Oryza sativa ISA3 – Isoamylase 3, chloroplastic

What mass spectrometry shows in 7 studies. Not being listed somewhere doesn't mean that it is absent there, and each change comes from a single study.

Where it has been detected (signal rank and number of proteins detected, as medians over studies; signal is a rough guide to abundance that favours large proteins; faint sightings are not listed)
leaf (Oryza sativa with Magnaporthe oryzae)	rank 800 of 2300 (1 study)
leaf	rank 1500 of 7500 (5 studies, 870 to 3700)
anther	rank 730 of 1700 (1 study)
seed	rank 2000 of 6000 (1 study)
shoot (Oryza sativa with Rhizoctonia solani)	rank 2300 of 4300 (1 study)
shoot	rank 2600 of 4300 (1 study)

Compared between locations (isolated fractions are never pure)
Oryza sativa; seed vs leaf: 2.1x higher (n=3)